**3-Ureidoisobutyric acid**

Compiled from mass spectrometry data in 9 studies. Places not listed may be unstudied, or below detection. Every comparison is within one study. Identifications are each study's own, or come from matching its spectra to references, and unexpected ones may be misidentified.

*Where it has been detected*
* blood serum (Mus musculus) [2 studies]
* latex (Hevea brasiliensis) [1 study]
* urine (Homo sapiens) [1 study]
* blood plasma (Homo sapiens) [1 study]
* feces (Mus musculus) [1 study]
* blood plasma (Mus musculus) [1 study]
* blood plasma (Mus musculus with Plasmodium chabaudi) [1 study]
* colon contents (Mus musculus) [1 study]
* cecal contents (Mus musculus) [1 study]
* colon mucosa (Mus musculus) [1 study]

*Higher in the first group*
* plasma of female NZO/HILtJ mice; Plasmodium chabaudi infection vs uninfected: 2.2× (n=10)